# SAOUHSC_01978 (UPF0754 membrane protein SAOUHSC_01978) in Staphylococcus aureus

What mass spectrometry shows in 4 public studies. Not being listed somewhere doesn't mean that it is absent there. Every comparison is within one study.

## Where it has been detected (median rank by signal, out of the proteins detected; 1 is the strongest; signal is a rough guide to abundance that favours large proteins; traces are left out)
cultured cells; #990 of 1600 (2 studies, 880 to 1100)

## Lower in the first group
A549 cell infection environment vs TSB medium, in ciprofloxacin-sensitive Staphylococcus aureus (strain NCTC 8325 background): 1.7× (n=3)
monensin-resistant mutant 2 vs susceptible parent strain, in Staphylococcus aureus USA300 JE2 strains grown in Mueller-Hinton broth: 1.9× (n=2)
monensin-resistant mutant 4 vs susceptible parent strain, in Staphylococcus aureus USA300 JE2 strains grown in Mueller-Hinton broth: 2× (n=2)